**ILV5, Ketol-acid reductoisomerase, mitochondrial in Candida albicans**

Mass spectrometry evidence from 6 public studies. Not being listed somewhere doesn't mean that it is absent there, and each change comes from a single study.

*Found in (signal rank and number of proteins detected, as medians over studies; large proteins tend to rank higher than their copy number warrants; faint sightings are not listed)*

• cultured cells [#70 of 3400 (4 studies, 29 to 140)]
• bone marrow-derived macrophages (Mus musculus with Candida albicans) [#280 of 9300 (1 study)]

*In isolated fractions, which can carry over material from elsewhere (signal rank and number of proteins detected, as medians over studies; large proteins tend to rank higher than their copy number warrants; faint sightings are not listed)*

• cultured cells, mitochondria [#15 of 2000 (1 study)]

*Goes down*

• Candida albicans SC5314 cells | Spider medium vs YNB minimal medium | 1.8× (n=4)